## Uncharacterized protein (CHLRE_13g573400v5), Chlamydomonas reinhardtii

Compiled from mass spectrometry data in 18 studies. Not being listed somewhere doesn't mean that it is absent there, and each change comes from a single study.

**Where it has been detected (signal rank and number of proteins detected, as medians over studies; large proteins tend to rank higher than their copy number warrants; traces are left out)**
cultured cells	no. 810 of 2600 (16 studies, middle half 290 to 1000)

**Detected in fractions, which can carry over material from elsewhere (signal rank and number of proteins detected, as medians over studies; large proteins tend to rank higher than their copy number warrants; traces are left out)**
cultured cells, thylakoid membranes	no. 150 of 1300 (1 study)
cultured cells, thylakoids	no. 210 of 2200 (1 study)

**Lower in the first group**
high light for 24 h vs normal light [Chlamydomonas reinhardtii cells grown photoautotrophically in TP medium (strains CC-124, CC-125 and CC-4375 IFT46::YFP)]: 2.3x (n=12)